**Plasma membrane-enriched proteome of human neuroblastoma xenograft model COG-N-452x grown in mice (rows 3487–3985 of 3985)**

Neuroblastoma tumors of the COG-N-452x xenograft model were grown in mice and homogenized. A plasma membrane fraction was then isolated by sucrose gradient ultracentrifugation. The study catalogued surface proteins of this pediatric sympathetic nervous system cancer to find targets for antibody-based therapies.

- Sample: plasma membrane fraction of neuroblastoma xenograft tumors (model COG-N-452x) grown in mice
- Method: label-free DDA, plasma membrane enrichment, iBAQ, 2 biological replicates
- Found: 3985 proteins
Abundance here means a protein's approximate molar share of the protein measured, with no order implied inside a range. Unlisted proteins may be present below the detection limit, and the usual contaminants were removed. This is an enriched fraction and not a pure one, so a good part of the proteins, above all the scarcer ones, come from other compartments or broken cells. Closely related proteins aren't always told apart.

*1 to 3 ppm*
AP2-associated protein kinase 1 (AAK1); Phosphatidylcholine translocator ABCB4 (ABCB4); Monoacylglycerol lipase ABHD6 (ABHD6); 3-ketoacyl-CoA thiolase, peroxisomal (ACAA1); Acetyl-CoA acetyltransferase, mitochondrial (ACAT1); Adhesion G protein-coupled receptor L3 (ADGRL3); ADP-ribosylhydrolase ARH3 (ADPRS); Mitochondrial inner membrane m-AAA protease component AFG3L2 (AFG3L2); Cytosolic carboxypeptidase 1 (AGTPBP1); Protein ELYS (AHCTF1); Rabankyrin-5 (ANKFY1); Ankyrin repeat and KH domain-containing protein 1 (ANKHD1); Ankyrin repeat domain-containing protein 13A (ANKRD13A); Aminopeptidase N (ANPEP); Annexin A3 (ANXA3); AP-3 complex subunit beta-1 (AP3B1); Arfaptin-1 (ARFIP1); Rho GTPase-activating protein 21 (ARHGAP21); Rho GTPase-activating protein 35 (ARHGAP35); Rho guanine nucleotide exchange factor 1 (ARHGEF1); Rho guanine nucleotide exchange factor 28 (ARHGEF28); Armadillo repeat-containing protein 8 (ARMC8); Arf-GAP with SH3 domain, ANK repeat and PH domain-containing protein 1 (ASAP1); Aspartate beta-hydroxylase domain-containing protein 1 (ASPHD1); Putative Polycomb group protein ASXL3 (ASXL3); Caytaxin (ATCAY); Ubiquitin-like modifier-activating enzyme ATG7 (ATG7).
Attractin (ATRN); Tyrosine-protein kinase receptor UFO (AXL); Beta-1,4 N-acetylgalactosaminyltransferase 1 (B4GALNT1); Beta-1,4-galactosyltransferase 3 (B4GALT3); BRISC and BRCA1-A complex member 1 (BABAM1); Tyrosine-protein kinase BAZ1B (BAZ1B); Protein bicaudal D homolog 2 (BICD2); BCL2/adenovirus E1B 19 kDa protein-interacting protein 3-like (BNIP3L); Serine/threonine-protein kinase BRSK2 (BRSK2); Complement component C8 beta chain (C8B); Cullin-associated NEDD8-dissociated protein 2 (CAND2); Macrophage-capping protein (CAPG); Capping protein, Arp2/3 and myosin-I linker protein 2 (CARMIL2); Cysteine--tRNA ligase, cytoplasmic (CARS1); Coiled-coil domain-containing protein 22 (CCDC22); Complement component C1q receptor (CD93); Cell division cycle protein 16 homolog (CDC16); Cell division cycle protein 23 homolog (CDC23); Serine/threonine-protein kinase MRCK beta (CDC42BPB); Cadherin-10 (CDH10); Cadherin-18 (CDH18); Cyclin-dependent kinase 17 (CDK17); CDKN2A-interacting protein (CDKN2AIP); Cadherin EGF LAG seven-pass G-type receptor 3 (CELSR3); Centrosomal protein of 97 kDa (CEP97); Carbohydrate sulfotransferase 2 (CHST2); Protein CIP2A (CIP2A).
Calsyntenin-2 (CLSTN2); Contactin-2 (CNTN2); Conserved oligomeric Golgi complex subunit 1 (COG1); Conserved oligomeric Golgi complex subunit 2 (COG2); Conserved oligomeric Golgi complex subunit 3 (COG3); Collagen alpha-1(I) chain (COL1A1); Copine-2 (CPNE2); Cleavage and polyadenylation specificity factor subunit 2 (CPSF2); Cleavage and polyadenylation specificity factor subunit 3 (CPSF3); CREB-binding protein (CREBBP); Casein kinase I isoform alpha (CSNK1A1); DDB1- and CUL4-associated factor 1 (DCAF1); mRNA-decapping enzyme 1A (DCP1A); ATP-dependent RNA helicase DHX30 (DHX30); ATP-dependent DNA/RNA helicase DHX36 (DHX36); Pre-mRNA-splicing factor ATP-dependent RNA helicase PRP16 (DHX38); Disco-interacting protein 2 homolog B (DIP2B); Disks large homolog 5 (DLG5); DnaJ homolog subfamily C member 16 (DNAJC16); Dedicator of cytokinesis protein 11 (DOCK11); Dipeptidyl peptidase 9 (DPP9); Probable C-mannosyltransferase DPY19L4 (DPY19L4); Dr1-associated corepressor (DRAP1); Enhancer of mRNA-decapping protein 4 (EDC4); Elongation factor-like GTPase 1 (EFL1); Protein EFR3 homolog A (EFR3A); EH domain-binding protein 1 (EHBP1).
EH domain-containing protein 4 (EHD4); Eukaryotic translation initiation factor 2-alpha kinase 3 (EIF2AK3); Eukaryotic translation initiation factor 4 gamma 3 (EIF4G3); Endosome/lysosome-associated apoptosis and autophagy regulator family member 2 (ELAPOR2); Engulfment and cell motility protein 2 (ELMO2); Elongator complex protein 2 (ELP2); Ephrin type-A receptor 7 (EPHA7); Exonuclease 3'-5' domain-containing protein 2 (EXD2); Exosome complex component 10 (EXOSC10); Protein phosphatase EYA3 (EYA3); Fatty-acid amide hydrolase 1 (FAAH); FAS-associated factor 1 (FAF1); Protein FAM210B, mitochondrial (FAM210B); Protein flightless-1 homolog (FLII); Fibronectin (FN1); Focadhesin (FOCAD); Protein furry homolog-like (FRYL); Polypeptide N-acetylgalactosaminyltransferase 1 (GALNT1); Growth arrest-specific protein 1 (GAS1); Transcriptional repressor p66-beta (GATAD2B); Golgi-specific brefeldin A-resistance guanine nucleotide exchange factor 1 (GBF1); ADP-ribosylation factor-binding protein GGA3 (GGA3); GRB10-interacting GYF protein 2 (GIGYF2); Glutamate dehydrogenase 1, mitochondrial (GLUD1/GLUD2); Guanine nucleotide-binding protein-like 1 (GNL1); Golgin subfamily A member 3 (GOLGA3); Protein Aster-A (GRAMD1A).
Metabotropic glutamate receptor 1 (GRM1); Metabotropic glutamate receptor 8 (GRM8); Gelsolin (GSN); Transcription initiation factor IIE subunit beta (GTF2E2); General transcription factor 3C polypeptide 3 (GTF3C3); Guanylate cyclase soluble subunit beta-1 (GUCY1B1); 2-hydroxyacyl-CoA lyase 1 (HACL1); Hydroxyacylglutathione hydrolase, mitochondrial (HAGH); HAUS augmin-like complex subunit 6 (HAUS6); HBS1-like protein (HBS1L); HEAT repeat-containing protein 5A (HEATR5A); E3 ubiquitin-protein ligase HECTD1 (HECTD1); Probable E3 ubiquitin-protein ligase HECTD4 (HECTD4); Protein HID1 (HID1); Huntingtin-interacting protein 1-related protein (HIP1R); Porphobilinogen deaminase (HMBS); High mobility group protein HMG-I/HMG-Y (HMGA1); 3-hydroxy-3-methylglutaryl-coenzyme A reductase (HMGCR); Heat shock-related 70 kDa protein 2 (HSPA2); Huntingtin (HTT); Isoleucine--tRNA ligase, mitochondrial (IARS2); Insulin-degrading enzyme (IDE); Insulin-like growth factor 1 receptor (IGF1R); Inositol polyphosphate-4-phosphatase type I A (INPP4A); Inositol polyphosphate-5-phosphatase A (INPP5A); Interferon regulatory factor 2-binding protein 2 (IRF2BP2); Integrin alpha-11 (ITGA11).
Integrin alpha-IIb (ITGA2B); Intersectin-1 (ITSN1); E3 ubiquitin-protein ligase KCMF1 (KCMF1); Voltage-gated delayed rectifier potassium channel KCNH1 (KCNH1); UPF0606 protein KIAA1549L (KIAA1549L); Kinesin-like protein KIF15 (KIF15); Kinesin-like protein KIF22 (KIF22); Kinesin-like protein KIF26A (KIF26A); Chromosome-associated kinesin KIF4A (KIF4A); Kinesin heavy chain isoform 5A (KIF5A); La-related protein 7 (LARP7); LIM domain and actin-binding protein 1 (LIMA1); Prelamin-A/C (LMNA); Lipoma-preferred partner (LPP); Leucine-rich repeat and calponin homology domain-containing protein 2 (LRCH2); Low-density lipoprotein receptor-related protein 12 (LRP12); Leucine-rich repeat-containing protein 7 (LRRC7); Macoilin (MACO1); Dolichyl-diphosphooligosaccharide--protein glycosyltransferase subunit MAGT1 (MAGT1); Mitogen-activated protein kinase kinase kinase 20 (MAP3K20); Mitogen-activated protein kinase kinase kinase kinase 5 (MAP4K5); Microtubule-associated protein 6 (MAP6); Mitogen-activated protein kinase 3 (MAPK3); Membrane-bound transcription factor site-1 protease (MBTPS1); Mitochondrial calcium uniporter regulator 1 (MCUR1); Midasin (MDN1); Melanotransferrin (MELTF).
Methionine aminopeptidase 1 (METAP1); Alpha-1,3-mannosyl-glycoprotein 4-beta-N-acetylglucosaminyltransferase B (MGAT4B); Muskelin (MKLN1); Neprilysin (MME); Myosin phosphatase Rho-interacting protein (MPRIP); Large ribosomal subunit protein uL18m (MRPL18); Protein misato homolog 1 (MSTO1); Mitochondrial carrier homolog 1 (MTCH1); Phosphatidylinositol-3,5-bisphosphate 3-phosphatase MTMR14 (MTMR14); Myotubularin-related protein 9 (MTMR9); Matrix-remodeling-associated protein 5 (MXRA5); E3 ubiquitin-protein ligase MYCBP2 (MYCBP2); Myosin-11 (MYH11); Myosin-6 (MYH6); Unconventional myosin-IXb (MYO9B); N-alpha-acetyltransferase 25, NatB auxiliary subunit (NAA25); NAC-alpha domain-containing protein 1 (NACAD); E3 ubiquitin-protein ligase NEDD4 (NEDD4); Protein kinase C-binding protein NELL1 (NELL1); Nestin (NES); Neurofibromin (NF1); NHS-like protein 2 (NHSL2); Glycylpeptide N-tetradecanoyltransferase 1 (NMT1); Nucleolar protein 6 (NOL6); Nucleolar and coiled-body phosphoprotein 1 (NOLC1); Nucleolar protein 9 (NOP9); Probable aminopeptidase NPEPL1 (NPEPL1).
Nuclear pore complex protein Nup50 (NUP50); Oxysterol-binding protein-related protein 11 (OSBPL11); Protocadherin alpha-3 (PCDHA3); Protocadherin gamma-C4 (PCDHGC4); Choline-phosphate cytidylyltransferase A (PCYT1A); cAMP and cAMP-inhibited cGMP 3',5'-cyclic phosphodiesterase 10A (PDE10A); Protein disulfide-isomerase A2 (PDIA2); 3-phosphoinositide-dependent protein kinase 1 (PDPK1/PDPK2P); Pyridoxal-dependent decarboxylase domain-containing protein 1 (PDXDC1); Retrotransposon-derived protein PEG10 (PEG10); Pescadillo homolog (PES1); Peroxisomal targeting signal 1 receptor (PEX5); PHD finger protein 6 (PHF6); Phytanoyl-CoA hydroxylase-interacting protein-like (PHYHIPL); Phosphatidylinositol 4-kinase alpha (PI4KA); 1-phosphatidylinositol 4,5-bisphosphate phosphodiesterase beta-4 (PLCB4); Phospholipid phosphatase-related protein type 4 (PLPPR4); Phospholipid transfer protein (PLTP); Pogo transposable element with ZNF domain (POGZ); DNA polymerase alpha catalytic subunit (POLA1); Polymerase delta-interacting protein 3 (POLDIP3); DNA-directed RNA polymerase III subunit RPC3 (POLR3C); DNA primase large subunit (PRIM2); Protein arginine N-methyltransferase 3 (PRMT3); U4/U6 small nuclear ribonucleoprotein Prp4 (PRPF4); Proteasome activator complex subunit 4 (PSME4); Focal adhesion kinase 1 (PTK2).
Pseudouridylate synthase 7 homolog (PUS7); Periodic tryptophan protein 2 homolog (PWP2); Paxillin (PXN); Rab5 GDP/GTP exchange factor (RABGEF1); RAF proto-oncogene serine/threonine-protein kinase (RAF1); Retinoic acid-induced protein 1 (RAI1); Ras GTPase-activating protein 1 (RASA1); Retinoblastoma-associated protein (RB1); Retinoblastoma-binding protein 5 (RBBP5); Replication factor C subunit 1 (RFC1); Regulator of G-protein signaling 12 (RGS12); Telomere-associated protein RIF1 (RIF1); E3 ubiquitin-protein ligase BRE1A (RNF20); E3 ubiquitin-protein ligase RNF31 (RNF31); RNA polymerase II-associated protein 1 (RPAP1); Ribosome-binding protein 1 (RRBP1); U3 small nucleolar RNA-interacting protein 2 (RRP9); Reticulon-4 receptor-like 2 (RTN4RL2); Sphingosine 1-phosphate receptor 2 (S1PR2); Protein SAAL1 (SAAL1); Suppressor APC domain-containing protein 2 (SAPCD2); Serine--tRNA ligase, mitochondrial (SARS2); Protein strawberry notch homolog 1 (SBNO1); N-terminal kinase-like protein (SCYL1); Protein transport protein Sec24B (SEC24B); Glia-derived nexin (SERPINE2); Signal-induced proliferation-associated 1-like protein 1 (SIPA1L1).
Superkiller complex protein 3 (SKIC3); Solute carrier family 38 member 10 (SLC38A10); Choline transporter-like protein 1 (SLC44A1); Sodium- and chloride-dependent GABA transporter 3 (SLC6A11); Sodium/hydrogen exchanger 7 (SLC9A7); SWI/SNF-related matrix-associated actin-dependent regulator of chromatin subfamily A containing DEAD/H box 1 (SMARCAD1); SWI/SNF-related matrix-associated actin-dependent regulator of chromatin subfamily D member 2 (SMARCD2); Structural maintenance of chromosomes protein 3 (SMC3); U5 small nuclear ribonucleoprotein 40 kDa protein (SNRNP40); Spastin (SPAST); Spermatogenesis-associated serine-rich protein 2 (SPATS2); SLIT-ROBO Rho GTPase-activating protein 2 (SRGAP2); SRSF protein kinase 2 (SRPK2); Single-stranded DNA-binding protein 3 (SSBP3); Beta-galactoside alpha-2,6-sialyltransferase 1 (ST6GAL1); Striatin-3 (STRN3); Syntaxin-binding protein 5 (STXBP5); Syntaxin-binding protein 5-like (STXBP5L); Transcription elongation factor SPT5 (SUPT5H); TGF-beta-activated kinase 1 and MAP3K7-binding protein 1 (TAB1); TAF6-like RNA polymerase II p300/CBP-associated factor-associated factor 65 kDa subunit 6L (TAF6L); tRNA (guanosine(18)-2'-O)-methyltransferase TARBP1 (TARBP1); TBC1 domain family member 23 (TBC1D23); TBC1 domain family member 4 (TBC1D4); TBC domain-containing protein kinase-like protein (TBCK); Serine/threonine-protein kinase TBK1 (TBK1); Treacle protein (TCOF1).
Teneurin-1 (TENM1); Testis-expressed protein 2 (TEX2); Transmembrane protein 214 (TMEM214); DNA topoisomerase 2-beta (TOP2B); TP53-binding protein 1 (TP53BP1); Trafficking protein particle complex subunit 9 (TRAPPC9); Tripartite motif-containing protein 67 (TRIM67); E3 ubiquitin-protein ligase TRIP12 (TRIP12); Activating signal cointegrator 1 (TRIP4); tRNA (adenine(58)-N(1))-methyltransferase non-catalytic subunit TRM6 (TRMT6); Transient receptor potential cation channel subfamily M member 4 (TRPM4); Transient receptor potential cation channel subfamily M member 7 (TRPM7); Protein tweety homolog 3 (TTYH3); Terminal uridylyltransferase 4 (TUT4); Alpha-taxilin (TXLNA); Uridine-cytidine kinase-like 1 (UCKL1); Protein unc-13 homolog B (UNC13B); Ubiquitin carboxyl-terminal hydrolase 11 (USP11); Ubiquitin carboxyl-terminal hydrolase 47 (USP47); Ubiquitin carboxyl-terminal hydrolase 48 (USP48); Ubiquitin carboxyl-terminal hydrolase 8 (USP8); U3 small nucleolar RNA-associated protein 15 homolog (UTP15); Very low-density lipoprotein receptor (VLDLR); Vacuolar protein sorting-associated protein 18 homolog (VPS18); Vacuolar protein sorting-associated protein 33A (VPS33A); VPS35 endosomal protein-sorting factor-like (VPS35L); Vacuolar protein sorting-associated protein 53 homolog (VPS53).
WD repeat-containing protein 41 (WDR41); WD repeat-containing protein 43 (WDR43); WD repeat-containing protein 48 (WDR48); ATPase WRNIP1 (WRNIP1); Exportin-6 (XPO6).

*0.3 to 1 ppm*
ATP-binding cassette sub-family C member 10 (ABCC10); A disintegrin and metalloproteinase with thrombospondin motifs 9 (ADAMTS9); Double-stranded RNA-specific adenosine deaminase (ADAR); Afadin (AFDN); A-kinase anchor protein 13 (AKAP13); Alsin (ALS2); Ankyrin repeat and IBR domain-containing protein 1 (ANKIB1); Arf-GAP with Rho-GAP domain, ANK repeat and PH domain-containing protein 3 (ARAP3); Autophagy-related protein 16-1 (ATG16L1); Phospholipid-transporting ATPase IF (ATP11B); Transcriptional regulator ATRX (ATRX); Dual E2 ubiquitin-conjugating enzyme/E3 ubiquitin-protein ligase BIRC6 (BIRC6); Bridge-like lipid transfer protein family member 2 (BLTP2); Biorientation of chromosomes in cell division protein 1-like 1 (BOD1L1); Mitotic checkpoint serine/threonine-protein kinase BUB1 beta (BUB1B).
UPF0489 protein C5orf22 (C5orf22); Voltage-dependent L-type calcium channel subunit alpha-1S (CACNA1S); Calmodulin-regulated spectrin-associated protein 1 (CAMSAP1); Endosialin (CD248); Ceramide transfer protein (CERT1); Chromosome transmission fidelity protein 18 homolog (CHTF18); CTTNBP2 N-terminal-like protein (CTTNBP2NL); Probable ATP-dependent RNA helicase DDX20 (DDX20); Probable ATP-dependent RNA helicase DDX47 (DDX47); DENN domain-containing protein 4C (DENND4C); Protein dispatched homolog 2 (DISP2); DmX-like protein 2 (DMXL2); Dynein axonemal heavy chain 5 (DNAH5); DnaJ homolog subfamily C member 8 (DNAJC8); Dystonin (DST).
Early endosome antigen 1 (EEA1); EGF-containing fibulin-like extracellular matrix protein 1 (EFEMP1); Pikachurin (EGFLAM); Epidermal growth factor receptor (EGFR); Endosome/lysosome-associated apoptosis and autophagy regulator 1 (ELAPOR1); Persulfide dioxygenase ETHE1, mitochondrial (ETHE1); Protocadherin Fat 1 (FAT1); Protocadherin Fat 4 (FAT4); Fibrillin-1 (FBN1); Formin-like protein 3 (FMNL3); Formin-binding protein 1-like (FNBP1L); RNA-binding protein FXR2 (FXR2); Gap junction alpha-1 protein (GJA1); mRNA export factor GLE1 (GLE1); GEM-interacting protein (GMIP).
HEAT repeat-containing protein 5B (HEATR5B); Probable E3 ubiquitin-protein ligase HERC4 (HERC4); Hexokinase-2 (HK2); Protein Hook homolog 3 (HOOK3); 17S U2 SnRNP complex component HTATSF1 (HTATSF1); Insulin receptor substrate 2 (IRS2); Integrin alpha-7 (ITGA7); Voltage-gated inwardly rectifying potassium channel KCNH2 (KCNH2); Kinesin-like protein KIFC1 (KIFC1); Serine/threonine-protein kinase LMTK2 (LMTK2); Lysophosphatidic acid receptor 2 (LPAR2); Lipopolysaccharide-responsive and beige-like anchor protein (LRBA); Low-density lipoprotein receptor-related protein 5 (LRP5); Low-density lipoprotein receptor-related protein 6 (LRP6); Microtubule-actin cross-linking factor 1, isoforms 1/2/3/4/5 (MACF1).
MAP kinase-activating death domain protein (MADD); Membrane-associated guanylate kinase, WW and PDZ domain-containing protein 3 (MAGI3); Mitogen-activated protein kinase 8 (MAPK8); Microtubule-associated protein tau (MAPT); MAP/microtubule affinity-regulating kinase 3 (MARK3); Mini-chromosome maintenance complex-binding protein (MCMBP); Mediator of DNA damage checkpoint protein 1 (MDC1); N(6)-adenosine-methyltransferase catalytic subunit METTL3 (METTL3); [F-actin]-monooxygenase MICAL3 (MICAL3); Proliferation marker protein Ki-67 (MKI67); Protein MON2 homolog (MON2); MORC family CW-type zinc finger protein 1 (MORC1); Macrophage mannose receptor 1 (MRC1); Small ribosomal subunit protein mS27 (MRPS27); Small ribosomal subunit protein uS7m (MRPS7).
Microtubule cross-linking factor 1 (MTCL1); Microtubule cross-linking factor 2 (MTCL2); Monofunctional C1-tetrahydrofolate synthase, mitochondrial (MTHFD1L); Mitochondrial nucleoid-associated protein 1 (MTNAP1); Serine/threonine-protein kinase mTOR (MTOR); Methionine synthase (MTR); Unconventional myosin-XVIIIa (MYO18A); RNA cytidine acetyltransferase (NAT10); Neuron navigator 1 (NAV1); Neurobeachin (NBEA); Nitric oxide-associated protein 1 (NOA1); 28S rRNA (cytosine(4447)-C(5))-methyltransferase (NOP2); Neuropeptide Y receptor type 2 (NPY2R); Neurexin-1 (NRXN1); Nuclear pore complex protein Nup98-Nup96 (NUP98).
Origin recognition complex subunit 3 (ORC3); Origin recognition complex subunit 4 (ORC4); Serine/threonine-protein kinase PAK 1 (PAK1); Protocadherin-8 (PCDH8); Pecanex-like protein 3 (PCNX3); Myomegalin (PDE4DIP); Sister chromatid cohesion protein PDS5 homolog B (PDS5B); PDZ domain-containing protein 8 (PDZD8); Peroxisomal membrane protein PEX16 (PEX16); PH-interacting protein (PHIP); Serine/threonine-protein kinase PLK1 (PLK1); DNA-directed RNA polymerase II subunit RPB3 (POLR2C); Protein O-linked-mannose beta-1,2-N-acetylglucosaminyltransferase 1 (POMGNT1); Liprin-alpha-1 (PPFIA1); Serine/threonine-protein phosphatase 1 regulatory subunit 10 (PPP1R10).
Phostensin (PPP1R18); Protein kinase C delta type (PRKCD); Protein kinase C epsilon type (PRKCE); Protein patched homolog 1 (PTCH1); Receptor-type tyrosine-protein phosphatase delta (PTPRD); Periodic tryptophan protein 1 homolog (PWP1); Geranylgeranyl transferase type-2 subunit alpha (RABGGTA); Ankycorbin (RAI14); Reversion-inducing cysteine-rich protein with Kazal motifs (RECK); RAB11-binding protein RELCH (RELCH); E3 ubiquitin-protein ligase RING1 (RING1); RING finger protein 214 (RNF214); Remodeling and spacing factor 1 (RSF1); Sterile alpha motif domain-containing protein 1 (SAMD1); U4/U6.U5 tri-snRNP-associated protein 1 (SART1).
Myotubularin-related protein 5 (SBF1); Myotubularin-related protein 13 (SBF2); Sodium channel protein type 3 subunit alpha (SCN3A); Protein transport protein Sec24A (SEC24A); Semaphorin-7A (SEMA7A); Large neutral amino acids transporter small subunit 4 (SLC43A2); SWI/SNF complex subunit SMARCC1 (SMARCC1); SWI/SNF-related matrix-associated actin-dependent regulator of chromatin subfamily D member 1 (SMARCD1); Sorting nexin-14 (SNX14); Sorting nexin-30 (SNX30); VPS10 domain-containing receptor SorCS1 (SORCS1); Transforming acidic coiled-coil-containing protein 2 (TACC2); TBC1 domain family member 10B (TBC1D10B); Tectonin beta-propeller repeat-containing protein 1 (TECPR1); Tight junction protein 2 (TJP2).
Transmembrane protein 131 (TMEM131); Transmembrane protein 151A (TMEM151A); Transmembrane protein 201 (TMEM201); 182 kDa tankyrase-1-binding protein (TNKS1BP1); Transformation/transcription domain-associated protein (TRRAP); TELO2-interacting protein 1 homolog (TTI1); Gamma-tubulin complex component 6 (TUBGCP6); E3 ubiquitin-protein ligase UBR5 (UBR5); Ubiquitin carboxyl-terminal hydrolase 24 (USP24); Ubiquitin carboxyl-terminal hydrolase 9Y (USP9Y); U3 small nucleolar RNA-associated protein 14 homolog A (UTP14A); Versican core protein (VCAN); Deubiquitinating protein VCPIP1 (VCPIP1); Vacuolar protein sorting-associated protein 11 homolog (VPS11); Intermembrane lipid transfer protein VPS13A (VPS13A).
von Willebrand factor A domain-containing protein 8 (VWA8); WASH complex subunit 4 (WASHC4); tRNA (34-2'-O)-methyltransferase regulator WDR6 (WDR6); DNA repair protein XRCC1 (XRCC1); Zinc finger MYM-type protein 2 (ZMYM2); Protein zyg-11 homolog B (ZYG11B).

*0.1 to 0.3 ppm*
A disintegrin and metalloproteinase with thrombospondin motifs 2 (ADAMTS2); Delta-1-pyrroline-5-carboxylate synthase (ALDH18A1); Ankyrin repeat domain-containing protein 17 (ANKRD17); Protein bassoon (BSN); Coiled-coil domain-containing protein 93 (CCDC93); Cytoskeleton-associated protein 2 (CKAP2); Cytokine receptor-like factor 3 (CRLF3); Probable ATP-dependent RNA helicase DDX27 (DDX27); ATP-dependent RNA helicase DHX29 (DHX29); E1A-binding protein p400 (EP400); DNA repair endonuclease XPF (ERCC4); Glutamate-rich protein 3 (ERICH3); Fibroblast growth factor receptor substrate 2 (FRS2); Interferon-induced protein with tetratricopeptide repeats 5 (IFIT5); Ras GTPase-activating-like protein IQGAP3 (IQGAP3); Kinetochore-associated protein 1 (KNTC1); High affinity cAMP-specific and IBMX-insensitive 3',5'-cyclic phosphodiesterase 8A (PDE8A); DNA-directed RNA polymerase III subunit RPC2 (POLR3B); Peroxidasin homolog (PXDN); Rab GTPase-binding effector protein 2 (RABEP2); Reelin (RELN).
Rapamycin-insensitive companion of mTOR (RICTOR); Ryanodine receptor 1 (RYR1); Sacsin (SACS); Scavenger receptor class F member 2 (SCARF2); Histone-lysine N-methyltransferase SETD1A (SETD1A); TNFAIP3-interacting protein 1 (TNIP1); E3 ubiquitin-protein ligase TRIM33 (TRIM33); Triple functional domain protein (TRIO); Testis-specific Y-encoded-like protein 4 (TSPYL4); Tetratricopeptide repeat protein 28 (TTC28); Gamma-tubulin complex component 5 (TUBGCP5); Zinc finger homeobox protein 3 (ZFHX3); Zinc finger protein 638 (ZNF638).

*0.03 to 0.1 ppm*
Bridge-like lipid transfer protein family member 1 (BLTP1); Voltage-dependent calcium channel beta subunit-associated regulatory protein (CBARP); Capping protein-inhibiting regulator of actin dynamics (CRACD); Laminin subunit alpha-5 (LAMA5); Microtubule-associated tumor suppressor 1 (MTUS1); Retrotransposon-like protein 1 (RTL1).

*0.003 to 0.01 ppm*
Adhesion G-protein coupled receptor V1 (ADGRV1).